# APOC2 (Apolipoprotein C-II) in Canis lupus

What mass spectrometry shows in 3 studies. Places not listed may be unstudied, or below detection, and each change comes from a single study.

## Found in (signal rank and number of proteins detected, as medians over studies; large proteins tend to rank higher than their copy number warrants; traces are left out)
• blood plasma; no. 87 of 220 (1 study)
• bone; no. 67 of 110 (1 study)
• cerebrospinal fluid; no. 470 of 1000 (1 study)

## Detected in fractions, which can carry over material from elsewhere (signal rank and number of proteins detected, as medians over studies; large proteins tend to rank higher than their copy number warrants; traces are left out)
• cerebrospinal fluid, SEC fraction 4; no. 89 of 1100 (1 study)
• cerebrospinal fluid, SEC fraction 5; no. 150 of 1200 (1 study)
• cerebrospinal fluid, depleted of abundant proteins; no. 260 of 1100 (1 study)

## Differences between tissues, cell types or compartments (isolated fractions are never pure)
• SEC fraction 3 vs SEC fraction 5 — pooled cerebrospinal fluid from dogs — 6.5-fold lower (n=3)